Title: Protein content of healthy adult human esophageal mucosal biopsies (rows 1–266 of 1599)

Endoscopic biopsies were taken from the proximal and distal esophagus of adults without eosinophilic esophagitis, pooled per person, and ground under liquid nitrogen. Total protein was extracted in urea and thiourea and measured by label-free mass spectrometry. The esophagus is lined by a non-keratinized stratified squamous epithelium, which builds a cornified envelope as its cells mature toward the lumen.

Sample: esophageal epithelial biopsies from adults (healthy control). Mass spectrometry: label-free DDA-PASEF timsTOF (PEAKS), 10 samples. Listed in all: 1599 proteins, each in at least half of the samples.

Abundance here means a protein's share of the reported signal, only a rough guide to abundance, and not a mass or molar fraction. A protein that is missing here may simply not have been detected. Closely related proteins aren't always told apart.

Keratin, type II cytoskeletal 4 (KRT4): 5.6%; Keratin, type II cytoskeletal 5 (KRT5): 3.1%; Neuroblast differentiation-associated protein AHNAK (AHNAK): 3.1%; Keratin, type I cytoskeletal 13 (KRT13): 3%; Annexin A1 (ANXA1): 2.7%; Albumin (ALB): 2.6%; Desmoplakin (DSP): 2%; Periplakin (PPL): 1.4%; Annexin A2 (ANXA2): 1.3%; Hemoglobin subunit beta (HBB): 0.94%; Cornulin (CRNN): 0.94%; Hemoglobin subunit alpha (HBA1): 0.92%; Protein-glutamine gamma-glutamyltransferase E (TGM3): 0.92%; Heat shock protein beta-1 (HSPB1): 0.83%; Keratin, type II cytoskeletal 78 (KRT78): 0.79%; Envoplakin (EVPL): 0.78%; Plectin (PLEC): 0.65%; Alpha-2-macroglobulin-like protein 1 (A2ML1): 0.62%; Histone H4 (H4C1): 0.62%.
Protein S100-A9 (S100A9): 0.55%; Protein S100-A8 (S100A8): 0.54%; Junction plakoglobin (JUP): 0.54%; Leukocyte elastase inhibitor (SERPINB1): 0.53%; Glyceraldehyde-3-phosphate dehydrogenase (GAPDH): 0.53%; 14-3-3 protein sigma (SFN): 0.48%; Desmoglein-3 (DSG3): 0.47%; Myosin-9 (MYH9): 0.45%; Alpha-actinin-4 (ACTN4): 0.45%; Elongation factor 1-alpha 1 (EEF1A1): 0.44%; Spectrin alpha chain, non-erythrocytic 1 (SPTAN1): 0.44%; Involucrin (IVL): 0.42%; Pyruvate kinase PKM (PKM): 0.41%; Alpha-enolase (ENO1): 0.41%; Elongation factor 2 (EEF2): 0.41%; ATP synthase F(1) complex subunit beta, mitochondrial (ATP5F1B): 0.41%; Plakophilin-1 (PKP1): 0.39%; Serotransferrin (TF): 0.39%; Peptidyl-prolyl cis-trans isomerase A (PPIA): 0.39%.
Guanylate-binding protein 6 (GBP6): 0.38%; Keratin, type I cytoskeletal 19 (KRT19): 0.38%; Glutathione S-transferase P (GSTP1): 0.38%; Keratin, type II cytoskeletal 8 (KRT8): 0.37%; Prelamin-A/C (LMNA): 0.37%; Protein disulfide-isomerase (P4HB): 0.36%; Heat shock cognate 71 kDa protein (HSPA8): 0.33%; 14-3-3 protein zeta/delta (YWHAZ): 0.32%; Small proline-rich protein 3 (SPRR3): 0.31%; Ras GTPase-activating-like protein IQGAP1 (IQGAP1): 0.3%; Transitional endoplasmic reticulum ATPase (VCP): 0.3%; Endoplasmic reticulum chaperone BiP (HSPA5): 0.3%; Phosphoglycerate kinase 1 (PGK1): 0.29%; 6-phosphogluconate dehydrogenase, decarboxylating (PGD): 0.29%; Sciellin (SCEL): 0.28%; Fructose-bisphosphate aldolase A (ALDOA): 0.28%; Splicing factor 3A subunit 3 (SF3A3): 0.28%; ATP synthase F(1) complex subunit alpha, mitochondrial (ATP5F1A): 0.28%; Keratin, type II cytoskeletal 6A (KRT6A): 0.28%.
Keratin, type I cytoskeletal 15 (KRT15): 0.27%; Tripartite motif-containing protein 29 (TRIM29): 0.27%; Protein AHNAK2 (AHNAK2): 0.25%; Serpin B5 (SERPINB5): 0.25%; Collagen alpha-3(VI) chain (COL6A3): 0.25%; Heat shock protein HSP 90-alpha (HSP90AA1): 0.24%; Cytoplasmic dynein 1 heavy chain 1 (DYNC1H1): 0.23%; Fatty acid synthase (FASN): 0.23%; Filamin-B (FLNB): 0.23%; L-lactate dehydrogenase A chain (LDHA): 0.22%; Myosin-14 (MYH14): 0.22%; Myosin-11 (MYH11): 0.22%; Malate dehydrogenase, mitochondrial (MDH2): 0.22%; Calmodulin-like protein 3 (CALML3): 0.21%; Calpain-1 catalytic subunit (CAPN1): 0.2%; Triosephosphate isomerase (TPI1): 0.19%; Calcium-activated chloride channel regulator 4 (CLCA4): 0.19%; Serpin B3 (SERPINB3): 0.19%; 4-trimethylaminobutyraldehyde dehydrogenase (ALDH9A1): 0.19%.
ATP-dependent RNA helicase DHX15 (DHX15): 0.18%; Clathrin heavy chain 1 (CLTC): 0.18%; Filamin-A (FLNA): 0.18%; Aldehyde dehydrogenase, dimeric NADP-preferring (ALDH3A1): 0.18%; Protein-glutamine gamma-glutamyltransferase K (TGM1): 0.18%; Catenin alpha-1 (CTNNA1): 0.17%; Vimentin (VIM): 0.17%; Spectrin beta chain, non-erythrocytic 1 (SPTBN1): 0.17%; Protein disulfide-isomerase A3 (PDIA3): 0.17%; 14-3-3 protein epsilon (YWHAE): 0.17%; Endoplasmin (HSP90B1): 0.17%; Extracellular matrix protein 1 (ECM1): 0.17%; Fatty acid-binding protein 5 (FABP5): 0.17%; Heat shock protein HSP 90-beta (HSP90AB1): 0.16%; Galectin-7 (LGALS7): 0.16%; Ezrin (EZR): 0.16%; Peroxiredoxin-6 (PRDX6): 0.15%; Lanosterol synthase (LSS): 0.15%; 26S proteasome non-ATPase regulatory subunit 1 (PSMD1): 0.15%.
Complement C3 (C3): 0.15%; Beta/gamma crystallin domain-containing protein 1 (CRYBG1): 0.15%; Ubiquitin carboxyl-terminal hydrolase 7 (USP7): 0.15%; Protein Niban 2 (NIBAN2): 0.15%; T-complex protein 1 subunit theta (CCT8): 0.15%; Peroxiredoxin-1 (PRDX1): 0.15%; Programmed cell death 6-interacting protein (PDCD6IP): 0.15%; Plastin-3 (PLS3): 0.15%; Apolipoprotein B-100 (APOB): 0.15%; Ubiquitin-like modifier-activating enzyme 1 (UBA1): 0.14%; Ubiquitin-ribosomal protein eS31 fusion protein (RPS27A): 0.14%; Beta-actin-like protein 2 (ACTBL2): 0.14%; Eukaryotic translation initiation factor 4H (EIF4H): 0.14%; Transforming growth factor-beta-induced protein ig-h3 (TGFBI): 0.14%; ERO1-like protein alpha (ERO1A): 0.14%; Epiplakin (EPPK1): 0.14%; Small ribosomal subunit protein uS3 (RPS3): 0.14%; Hexokinase-1 (HK1): 0.14%; Hemoglobin subunit delta (HBD): 0.14%.
Protein S100-A14 (S100A14): 0.14%; Protein S100-A11 (S100A11): 0.14%; Immunoglobulin heavy constant gamma 1 (IGHG1): 0.13%; Heterogeneous nuclear ribonucleoprotein U (HNRNPU): 0.13%; Leucine-rich PPR motif-containing protein, mitochondrial (LRPPRC): 0.13%; Heat shock 70 kDa protein 4 (HSPA4): 0.13%; 60 kDa heat shock protein, mitochondrial (HSPD1): 0.13%; Eukaryotic translation initiation factor 3 subunit F (EIF3F): 0.13%; Protein phosphatase 1 regulatory subunit 7 (PPP1R7): 0.13%; Lumican (LUM): 0.13%; Keratin, type II cytoskeletal 3 (KRT3): 0.13%; Keratin, type I cytoskeletal 16 (KRT16): 0.13%; Heterogeneous nuclear ribonucleoproteins A2/B1 (HNRNPA2B1): 0.12%; Ribosome-binding protein 1 (RRBP1): 0.12%; Cystatin-B (CSTB): 0.12%; Immunoglobulin kappa constant (IGKC): 0.12%; Keratin, type I cytoskeletal 10 (KRT10): 0.12%; X-ray repair cross-complementing protein 6 (XRCC6): 0.12%; Zinc finger protein 185 (ZNF185): 0.12%.
Aspartate aminotransferase, cytoplasmic (GOT1): 0.12%; Probable ATP-dependent RNA helicase DDX17 (DDX17): 0.12%; Heterogeneous nuclear ribonucleoprotein M (HNRNPM): 0.12%; All-trans-retinol dehydrogenase [NAD(+)] ADH7 (ADH7): 0.12%; Small ribosomal subunit protein eS8 (RPS8): 0.12%; Keratin, type I cytoskeletal 17 (KRT17): 0.12%; Thioredoxin (TXN): 0.12%; Serine protease inhibitor Kazal-type 5 (SPINK5): 0.12%; Major vault protein (MVP): 0.11%; Cellular retinoic acid-binding protein 2 (CRABP2): 0.11%; Leukotriene A-4 hydrolase (LTA4H): 0.11%; Peptidyl-prolyl cis-trans isomerase B (PPIB): 0.11%; Splicing factor 3B subunit 3 (SF3B3): 0.11%; Myoferlin (MYOF): 0.11%; Aconitate hydratase, mitochondrial (ACO2): 0.11%; T-complex protein 1 subunit gamma (CCT3): 0.11%; Plakophilin-3 (PKP3): 0.11%; Actin-related protein 3 (ACTR3): 0.11%; Vinculin (VCL): 0.11%.
T-complex protein 1 subunit delta (CCT4): 0.11%; Glutamine--tRNA ligase (QARS1): 0.11%; Ribonuclease inhibitor (RNH1): 0.11%; Puromycin-sensitive aminopeptidase (NPEPPS): 0.11%; Keratin, type I cytoskeletal 14 (KRT14): 0.11%; Copine-3 (CPNE3): 0.11%; Desmocollin-2 (DSC2): 0.11%; Rab GDP dissociation inhibitor beta (GDI2): 0.11%; Profilin-1 (PFN1): 0.1%; Protein disulfide-isomerase A4 (PDIA4): 0.1%; Basement membrane-specific heparan sulfate proteoglycan core protein (HSPG2): 0.1%; Stress-70 protein, mitochondrial (HSPA9): 0.1%; Keratin, type II cytoskeletal 6B (KRT6B): 0.1%; Collagen alpha-5(VI) chain (COL6A5): 0.1%; Transgelin-2 (TAGLN2): 0.1%; Microsomal triglyceride transfer protein large subunit (MTTP): 0.1%; Transketolase (TKT): 0.1%; Oxaloacetate tautomerase FAHD1, mitochondrial (FAHD1): 0.099%; Plastin-2 (LCP1): 0.099%.
Transaldolase (TALDO1): 0.098%; Phosphoglycerate mutase 1 (PGAM1): 0.098%; Gelsolin (GSN): 0.098%; BAR/IMD domain-containing adapter protein 2 (BAIAP2): 0.097%; Spectrin beta chain, non-erythrocytic 2 (SPTBN2): 0.097%; Heterogeneous nuclear ribonucleoprotein A1 (HNRNPA1): 0.096%; Caldesmon (CALD1): 0.096%; Small ribosomal subunit protein RACK1 (RACK1): 0.096%; T-complex protein 1 subunit alpha (TCP1): 0.095%; Fibronectin (FN1): 0.095%; Cofilin-1 (CFL1): 0.095%; Isocitrate dehydrogenase [NADP], mitochondrial (IDH2): 0.095%; Alpha-2-macroglobulin (A2M): 0.093%; Plasminogen activator inhibitor 2 (SERPINB2): 0.093%; Small ribosomal subunit protein uS2 (RPSA): 0.092%; Large ribosomal subunit protein uL18 (RPL5): 0.092%; Peroxisomal multifunctional enzyme type 2 (HSD17B4): 0.091%; Ras-related protein Rab-2A (RAB2A): 0.089%; Nucleolin (NCL): 0.089%.
Peroxiredoxin-5, mitochondrial (PRDX5): 0.088%; Actin-related protein 2 (ACTR2): 0.088%; Catenin delta-1 (CTNND1): 0.088%; Very long-chain specific acyl-CoA dehydrogenase, mitochondrial (ACADVL): 0.088%; Nicotinamide phosphoribosyltransferase (NAMPT): 0.088%; Heterogeneous nuclear ribonucleoprotein A3 (HNRNPA3): 0.088%; Trifunctional enzyme subunit alpha, mitochondrial (HADHA): 0.087%; Interleukin-1 receptor antagonist protein (IL1RN): 0.086%; Glucose-6-phosphate isomerase (GPI): 0.086%; Elongation factor 1-gamma (EEF1G): 0.086%; Ubiquitin-like modifier-activating enzyme 6 (UBA6): 0.085%; Heterogeneous nuclear ribonucleoprotein Q (SYNCRIP): 0.084%; Apolipoprotein A-I (APOA1): 0.084%; Non-selective voltage-gated ion channel VDAC1 (VDAC1): 0.083%; BPI fold-containing family B member 1 (BPIFB1): 0.083%; Nesprin-2 (SYNE2): 0.082%; Large ribosomal subunit protein uL10 (RPLP0): 0.081%; Talin-1 (TLN1): 0.08%; Annexin A7 (ANXA7): 0.079%.
Synemin (SYNM): 0.079%; Macrophage migration inhibitory factor (MIF): 0.079%; 182 kDa tankyrase-1-binding protein (TNKS1BP1): 0.079%; Serpin B13 (SERPINB13): 0.078%; Staphylococcal nuclease domain-containing protein 1 (SND1): 0.078%; Proteasome activator complex subunit 1 (PSME1): 0.078%; Peptidyl-prolyl cis-trans isomerase FKBP4 (FKBP4): 0.078%; Cold shock domain-containing protein E1 (CSDE1): 0.077%; L-lactate dehydrogenase B chain (LDHB): 0.077%; Alpha-actinin-1 (ACTN1): 0.077%; Fibrinogen beta chain (FGB): 0.077%; Annexin A11 (ANXA11): 0.077%; Non-selective voltage-gated ion channel VDAC2 (VDAC2): 0.076%; 14-3-3 protein theta (YWHAQ): 0.076%; Large ribosomal subunit protein P2 (RPLP2): 0.076%; N-acetyl-D-glucosamine kinase (NAGK): 0.075%; C-1-tetrahydrofolate synthase, cytoplasmic (MTHFD1): 0.075%; Myosin light polypeptide 6 (MYL6): 0.075%; Protein disulfide-isomerase A6 (PDIA6): 0.075%.
Tenascin (TNC): 0.074%; Heat shock protein 105 kDa (HSPH1): 0.074%; Lamin-B2 (LMNB2): 0.074%; T-complex protein 1 subunit beta (CCT2): 0.074%; Actin-related protein 2/3 complex subunit 2 (ARPC2): 0.074%; Nucleolar protein 56 (NOP56): 0.073%; Keratin, type I cytoskeletal 9 (KRT9): 0.073%; Lamin-B1 (LMNB1): 0.073%; Heterogeneous nuclear ribonucleoproteins C1/C2 (HNRNPC): 0.073%; Cytochrome c oxidase subunit 4 isoform 1, mitochondrial (COX4I1): 0.072%; Threonine--tRNA ligase 1, cytoplasmic (TARS1): 0.072%; Poly [ADP-ribose] polymerase 1 (PARP1): 0.072%; Epidermal growth factor receptor kinase substrate 8-like protein 1 (EPS8L1): 0.072%; Nascent polypeptide-associated complex subunit alpha, muscle-specific form (NACA): 0.071%; Proteasome subunit beta type-1 (PSMB1): 0.071%; Lactotransferrin (LTF): 0.071%; Alpha-1-antitrypsin (SERPINA1): 0.071%; Glycogen phosphorylase, liver form (PYGL): 0.071%; Small ribosomal subunit protein eS6 (RPS6): 0.071%.
Protocadherin-12 (PCDH12): 0.07%; Eukaryotic initiation factor 4A-I (EIF4A1): 0.07%; Transportin-1 (TNPO1): 0.069%; AP-1 complex subunit sigma-1A (AP1S1): 0.069%; Annexin A3 (ANXA3): 0.069%; Purine nucleoside phosphorylase (PNP): 0.069%; Large ribosomal subunit protein eL30 (RPL30): 0.068%; Calnexin (CANX): 0.068%; Isocitrate dehydrogenase [NADP] cytoplasmic (IDH1): 0.068%; Eosinophil peroxidase (EPX): 0.068%; Collagen alpha-2(VI) chain (COL6A2): 0.068%; NADH-ubiquinone oxidoreductase 75 kDa subunit, mitochondrial (NDUFS1): 0.068%; Transcription intermediary factor 1-beta (TRIM28): 0.068%; Adenosylhomocysteinase (AHCY): 0.068%; Heterogeneous nuclear ribonucleoprotein K (HNRNPK): 0.067%; DNA-dependent protein kinase catalytic subunit (PRKDC): 0.067%; Adenylyl cyclase-associated protein 1 (CAP1): 0.066%; T-complex protein 1 subunit eta (CCT7): 0.066%; DNA damage-binding protein 1 (DDB1): 0.066%.

The top of the list is dominated by the mucosal keratin pair KRT4 and KRT13 with KRT5, desmosomal proteins such as desmoplakin, plakoglobin and desmoglein-3, and cornified-envelope components including periplakin, envoplakin, cornulin, transglutaminase 3, involucrin and SPRR3. Albumin, serotransferrin and the haemoglobin chains rank highly because the biopsies carry blood and interstitial fluid. Values are each protein's share of the total measured protein signal, not absolute amounts.